LAMA1 (Laminin subunit alpha 1) in Sus scrofa [A0A287AG36]

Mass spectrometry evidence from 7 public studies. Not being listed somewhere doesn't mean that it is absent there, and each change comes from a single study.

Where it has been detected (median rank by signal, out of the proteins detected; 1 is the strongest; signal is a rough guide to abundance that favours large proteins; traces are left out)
anterior pituitary cells | no. 840 of 6400 (1 study)
granulosa cells | no. 600 of 3100 (1 study)
breast | no. 910 of 2200 (1 study)
pituitary gland | no. 1900 of 6400 (1 study)
vocal fold | no. 1000 of 1600 (1 study)
kidney | no. 2300 of 3300 (1 study)
pancreatic ductal organoids | no. 5600 of 8300 (1 study)